Title: Xenopus tropicalis Eukaryotic translation initiation factor 3 subunit K (eif3k)

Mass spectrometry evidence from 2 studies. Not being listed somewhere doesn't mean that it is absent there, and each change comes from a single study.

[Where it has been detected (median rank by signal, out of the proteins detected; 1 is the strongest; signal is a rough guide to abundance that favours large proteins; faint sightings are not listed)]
- embryo	no. 710 of 1900 (1 study)
- toe tip with claw	no. 820 of 2100 (1 study)
- toe tip	no. 890 of 2300 (1 study)
- back skin	no. 970 of 2100 (1 study)